# NFE2, Transcription factor NF-E2 45 kDa subunit in Homo sapiens

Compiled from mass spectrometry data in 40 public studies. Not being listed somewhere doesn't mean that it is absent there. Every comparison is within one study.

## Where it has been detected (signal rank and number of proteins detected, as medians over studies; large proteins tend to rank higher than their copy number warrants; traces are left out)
mobilized peripheral blood CD34+ cells	no. 2200 of 8300 (1 study)
leukemic stem/progenitor cells	no. 2200 of 7800 (1 study)
HEL cells	no. 2000 of 5500 (1 study)
vertebra	no. 2500 of 5700 (1 study)
neutrophils	no. 2400 of 5000 (1 study)
pelvis bone marrow	no. 2700 of 5500 (1 study)
H460 cells	no. 3000 of 6500 (1 study)
AML cells	no. 2700 of 5400 (2 studies, 2600 to 2900)
vertebra bone marrow	no. 2800 of 5400 (1 study)
blood platelets	no. 2600 of 4100 (1 study)
blood neutrophils	no. 2500 of 4000 (5 studies, 2100 to 2900)
MEG-01 cells	no. 3500 of 7300 (2 studies, 3200 to 3700)
pelvis	no. 3000 of 5400 (1 study)
peripheral blood leukemia cells	no. 3300 of 5600 (2 studies, 2900 to 3800)
K562 cells	no. 3700 of 7000 (13 studies, middle half 2600 to 4500)
AML blasts	no. 3400 of 5800 (2 studies, 3200 to 3600)
skull	no. 3300 of 5100 (1 study)
peripheral blood AML blasts	no. 3800 of 5500 (1 study)
CD34+ hematopoietic stem/progenitor cells	no. 4600 of 7000 (1 study)
TEX cells	no. 4600 of 6800 (1 study)

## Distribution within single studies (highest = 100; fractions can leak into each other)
RPMI-8402 cells 100, BE-13 cells 99, MOLT-13 cells 81, MOLT-14 cells 46, down to LC4-1 cells 8
MOLM-16 cells 100, K562 cells 50, NOMO-1 cells 29

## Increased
human bone marrow reticulocytes vs human circulating reticulocytes isolated from peripheral blood | bone marrow (immature) reticulocytes vs circulating reticulocytes | 3.7x (n=4)
FACS-sorted erythroid cells from in vitro differentiation of human CD34+ hematopoietic stem and progenitor cells | polychromatophilic stage vs late basophilic stage | 1.8x (n=4)
human hematopoietic stem cells cultured ex vivo | day 11 vs day 7 of culture | 5.1x (n=4)
human K562 cells with SNORD98 gene inactivated | PMA vs untreated, in SNORD98-inactivated cells | 1.8x (n=4)
human imatinib-resistant ImR K562 cells transduced with shRNA | LIN28A shRNA knockdown vs scrambled shRNA | 1.3x (n=3)

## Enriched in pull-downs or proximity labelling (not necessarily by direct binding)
DNA-bait pull-downs from extracts of human acute leukemia cells | wild-type consensus motif bait vs mutated consensus motif bait | 2.9x (n=4)